**ACO1, Citrate hydro-lyase in Canis lupus [J9NVL3]**

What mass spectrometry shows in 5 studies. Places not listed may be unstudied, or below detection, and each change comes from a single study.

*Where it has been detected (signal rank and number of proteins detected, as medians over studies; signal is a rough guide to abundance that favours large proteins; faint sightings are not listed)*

• MDCK cells (Canis lupus familiaris with Influenza A virus); #220 of 1300 (1 study)
• SI-6 cells (Canis lupus familiaris with Influenza A virus); #260 of 1300 (1 study)
• mammary tumor; #440 of 2000 (1 study)
• endothelial colony-forming cells; #1300 of 7200 (1 study)

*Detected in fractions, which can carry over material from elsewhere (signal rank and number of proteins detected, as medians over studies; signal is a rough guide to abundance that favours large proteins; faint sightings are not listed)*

• jejunum, mucus; #570 of 3500 (1 study)
• ileum, mucus; #620 of 3100 (1 study)
• distal colon, mucus; #900 of 3600 (1 study)

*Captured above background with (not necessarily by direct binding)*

• Pals1-APEX2-EGFP with H2O2 (0 min) vs no-peroxide control — streptavidin pull-downs of APEX2 proximity-labelled proteins from MDCK-II cells — 4.4× (n=3)